## Proteins co-purifying with ASFV pI73R-GFP in uninfected wild boar lung cells

pI73R is a small, highly expressed African swine fever virus protein with a Z-DNA binding domain that contributes to virulence. It was fused to GFP and expressed transiently in uninfected WSL cells, a wild boar lung cell line, and pulled down with an anti-GFP nanobody resin; pull-downs from cells expressing GFP alone serve as the background control. Proteins enriched in the pI73R-GFP pull-down are candidate interaction partners, though some may bind indirectly through larger complexes such as ribosomes.

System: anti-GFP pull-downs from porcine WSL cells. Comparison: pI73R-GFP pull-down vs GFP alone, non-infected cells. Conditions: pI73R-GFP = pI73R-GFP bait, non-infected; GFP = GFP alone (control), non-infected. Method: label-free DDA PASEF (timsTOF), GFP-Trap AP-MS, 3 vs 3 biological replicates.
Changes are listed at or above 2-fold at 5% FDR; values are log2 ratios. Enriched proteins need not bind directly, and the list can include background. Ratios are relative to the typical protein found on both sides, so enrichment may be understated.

Of 178 proteins compared, 69 were enriched.

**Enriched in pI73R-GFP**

| Id | Description | Log2 fold change | Consistent replicates |
| --- | --- | --- | --- |
| ENSSSCP00000018942 | ENSSSCG00000017882 MYB binding protein 1a - VGNC Symbol VGNC:90497 | +3.6 | 3/3 |
| ENSSSCP00000001984 | ENSSSCG00000001814 IQ motif containing GTPase activating protein 1 - HGNC:6110 | +2.9 | 3/3 |
| ENSSSCP00000060715 | ENSSSCG00000035997 ribosomal protein L10 - NCBI gene (formerly Entrezgene) 733593 | +2.6 | 3/3 |
| ENSSSCP00000019211 | ENSSSCG00000031088 descr. not available | +2.4 | 3/3 |
| ENSSSCP00000020139 | ENSSSCG00000028850 ribosomal protein L26 - NCBI gene (formerly Entrezgene) 100627662 | +2.4 | 3/3 |
| ENSSSCP00000048156 | ENSSSCG00000012427 of 1 Hsap:ribosomal protein L9 - HGNC:10369 | +2.3 | 3/3 |
| ENSSSCP00000022609 | ENSSSCG00000029785 ribosomal protein S9 - VGNC Symbol VGNC:92449 | +2.2 | 3/3 |
| ENSSSCP00000062987 | ENSSSCG00000039544 descr. not available | +2.0 | 3/3 |
| ENSSSCP00000005322 | ENSSSCG00000004945 ribosomal protein L4 - HGNC:10353 | +1.9 | 3/3 |
| ENSSSCP00000037103 | ENSSSCG00000035768 ribosomal protein S15a - HGNC:10389 | +1.8 | 3/3 |
| ENSSSCP00000066858 | ENSSSCG00000012252 DEAD-box helicase 3 X-linked - NCBI gene (formerly Entrezgene) 100515940 | +1.7 | 3/3 |
| RPL35 | Large ribosomal subunit protein uL29 | +1.7 | 3/3 |
| ENSSSCP00000046769 | ENSSSCG00000006899 ribosomal protein L5 - NCBI gene (formerly Entrezgene) 100135671 | +1.4 | 3/3 |
| ENSSSCP00000031932 | ENSSSCG00000037030 ribosomal protein L15 - NCBI gene (formerly Entrezgene) 100620094 | +1.4 | 3/3 |
| ENSSSCP00000009623 | ENSSSCG00000009019 ribosomal protein S3A - VGNC Symbol VGNC:98958 | +1.4 | 3/3 |
| ENSSSCP00000005557 | ENSSSCG00000005169 ribosomal protein S6 - VGNC Symbol VGNC:103166 | +1.3 | 3/3 |
| ENSSSCP00000045882 | ENSSSCG00000013889 descr. not available | +1.3 | 3/3 |
| ENSSSCP00000072351 | ENSSSCG00000033019 descr. not available | +1.1 | 3/3 |
| RPL27 | Large ribosomal subunit protein eL27 | +1.1 | 3/3 |
| ENSSSCP00000054780 | ENSSSCG00000011612 ribophorin I - VGNC Symbol VGNC:92430 | +1.1 | 3/3 |
| RPLP0 | Large ribosomal subunit protein uL10 | +1.1 | 3/3 |
| ENSSSCP00000013506 | ENSSSCG00000012703 RNA binding motif protein X-linked - NCBI gene (formerly Entrezgene) 100158042 | +1.1 | 3/3 |
| RPL29 | Large ribosomal subunit protein eL29 | +1.1 | 3/3 |
| ENSSSCP00000032320 | ENSSSCG00000040273 descr. not available | +1.1 | 3/3 |
| ENSSSCP00000052173 | ENSSSCG00000012842 ribosomal protein lateral stalk subunit P2 - NCBI gene (formerly Entrezgene) 100513643 | +1.0 | 3/3 |
| ENSSSCP00000032171 | ENSSSCG00000035080 ribosomal protein L23a - VGNC Symbol VGNC:92426 | +1.0 | 3/3 |
| ENSSSCP00000032081 | ENSSSCG00000007362 serine and arginine rich splicing factor 6 - NCBI gene (formerly Entrezgene) 768102 | +1.0 | 3/3 |
| ENSSSCP00000059535 | ENSSSCG00000001543 ribosomal protein L10a - NCBI gene (formerly Entrezgene) 100037993 | +1.0 | 3/3 |

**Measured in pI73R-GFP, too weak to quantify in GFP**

| Gene or accession | Description | Replicates detected |
| --- | --- | --- |
| ENSSSCP00000039841 | ENSSSCG00000021890 G protein subunit beta 1 - VGNC Symbol VGNC:88529 | 3/3 |
| ENSSSCP00000029386 | ENSSSCG00000026806 DExH-box helicase 9 - VGNC Symbol VGNC:87299 | 3/3 |
| ENSSSCP00000070684 | ENSSSCG00000028092 G protein subunit gamma 2 - VGNC Symbol VGNC:88536 | 3/3 |
| ENSSSCP00000010925 | ENSSSCG00000010247 DExD-box helicase 21 - VGNC Symbol VGNC:87215 | 3/3 |
| ENSSSCP00000008190 | ENSSSCG00000007669 G protein subunit beta 2 - VGNC Symbol VGNC:88531 | 3/3 |
| ENSSSCP00000052221 | ENSSSCG00000006081 ribosomal protein L30 - VGNC Symbol VGNC:98849 | 3/3 |
| ENSSSCP00000011267 | ENSSSCG00000010576 nucleolar and coiled-body phosphoprotein 1 - VGNC Symbol VGNC:90818 | 3/3 |
| ENSSSCP00000031712 | ENSSSCG00000013602 heteroous nuclear ribonucleoprotein M - VGNC Symbol VGNC:88924 | 3/3 |
| ENSSSCP00000025295 | ENSSSCG00000030255 eukaryotic translation initiation factor 4 gamma 1 - VGNC Symbol VGNC:87631 | 3/3 |
| ENSSSCP00000069599 | ENSSSCG00000016275 nucleolin - VGNC Symbol VGNC:96433 | 3/3 |
| RPL32 | Large ribosomal subunit protein eL32 | 3/3 |
| ENSSSCP00000000178 | ENSSSCG00000000171 cytoskeleton associated protein 4 - VGNC Symbol VGNC:86716 | 3/3 |
| ENSSSCP00000042240 | ENSSSCG00000036350 descr. not available | 3/3 |
| ENSSSCP00000005158 | ENSSSCG00000004789 thrombospondin 1 - VGNC Symbol VGNC:93946 | 3/3 |
| ENSSSCP00000006022 | ENSSSCG00000005621 cyclin dependent kinase 9 - VGNC Symbol VGNC:86508 | 3/3 |
| ENSSSCP00000020836 | ENSSSCG00000023128 insulin like growth factor 2 mRNA binding protein 1 - VGNC Symbol VGNC:99006 | 3/3 |
| ENSSSCP00000074507 | ENSSSCG00000008484 serine and arginine rich splicing factor 7 - VGNC Symbol VGNC:93477 | 3/3 |
| ENSSSCP00000043130 | ENSSSCG00000033655 tubulin beta 2B class IIb - NCBI gene (formerly Entrezgene) 100153507 | 3/3 |
| ENSSSCP00000071891 | ENSSSCG00000014450 treacle ribosome biosis factor 1 - VGNC Symbol VGNC:93831 | 3/3 |
| ENSSSCP00000037095 | ENSSSCG00000006063 poly(A) binding protein cytoplasmic 1 - VGNC Symbol VGNC:98829 | 3/3 |
| TOP2A | DNA topoisomerase 2-alpha | 3/3 |
| ENSSSCP00000073788 | ENSSSCG00000010821 glutamyl-prolyl-tRNA synthetase 1 - VGNC Symbol VGNC:96283 | 3/3 |
| ENSSSCP00000055565 | ENSSSCG00000004294 synaptotagmin binding cytoplasmic RNA interacting protein - VGNC Symbol VGNC:103185 | 3/3 |
| ENSSSCP00000036334 | ENSSSCG00000033299 filamin A - VGNC Symbol VGNC:88155 | 3/3 |
| ENSSSCP00000028612 | ENSSSCG00000013638 interleukin enhancer binding factor 3 - VGNC Symbol VGNC:89120 | 3/3 |
| ENSSSCP00000038396 | ENSSSCG00000007309 RNA binding motif protein 39 - VGNC Symbol VGNC:95711 | 3/3 |
| ENSSSCP00000072735 | ENSSSCG00000017015 arginyl-tRNA synthetase 1 - VGNC Symbol VGNC:92099 | 3/3 |
| ENSSSCP00000023407 | ENSSSCG00000011769 FMR1 autosomal homolog 1 - HGNC:4023 | 3/3 |
| ENSSSCP00000045685 | ENSSSCG00000007275 RALY heteroous nuclear ribonucleoprotein - VGNC Symbol VGNC:95709 | 3/3 |
| ENSSSCP00000062956 | ENSSSCG00000030225 transformer 2 beta homolog - VGNC Symbol VGNC:94354 | 3/3 |
| ENSSSCP00000044376 | ENSSSCG00000008068 isoleucyl-tRNA synthetase 1 - HGNC:5330 | 3/3 |
| ENSSSCP00000006809 | ENSSSCG00000006386 COPI coat complex subunit alpha - VGNC Symbol VGNC:86895 | 3/3 |
| ENSSSCP00000002919 | ENSSSCG00000002704 lysyl-tRNA synthetase 1 - VGNC Symbol VGNC:89302 | 3/3 |
| ENSSSCP00000065439 | ENSSSCG00000016998 nucleophosmin 1 - HGNC:7910 | 3/3 |
| ENSSSCP00000008332 | ENSSSCG00000007803 Tu translation elongation factor mitochondrial - VGNC Symbol VGNC:94588 | 3/3 |
| ENSSSCP00000016267 | ENSSSCG00000015340 asparagine synthetase (glutamine-hydrolyzing) - NCBI gene (formerly Entrezgene) 100312961 | 3/3 |
| ENSSSCP00000036820 | ENSSSCG00000033169 ribosomal protein S15 - NCBI gene (formerly Entrezgene) 397607 | 3/3 |
| ENSSSCP00000036857 | ENSSSCG00000015689 aspartyl-tRNA synthetase 1 - VGNC Symbol VGNC:96140 | 3/3 |
| ENSSSCP00000038203 | ENSSSCG00000006502 Rho/Rac guanine nucleotide exchange factor 2 - VGNC Symbol VGNC:85493 | 3/3 |
| ENSSSCP00000062294 | ENSSSCG00000028197 phosphofructokinase liver type - VGNC Symbol VGNC:91337 | 3/3 |
| ENSSSCP00000022254 | ENSSSCG00000023562 small nuclear ribonucleoprotein polypeptide E - NCBI gene (formerly Entrezgene) 100038330 | 3/3 |

Many ribosomal proteins of both subunits, RNA helicases (DDX3X, DHX9, DDX21) and splicing-related proteins such as a serine/arginine-rich splicing factor, RBMX and hnRNP M co-purify with pI73R, pointing to association with translation and RNA-processing machinery. The heterotrimeric G protein subunits beta-1, beta-2 and gamma-2 were detected only in the pI73R pull-downs. Ribosome-bound and RNA-bridged proteins may be indirect partners rather than direct binders.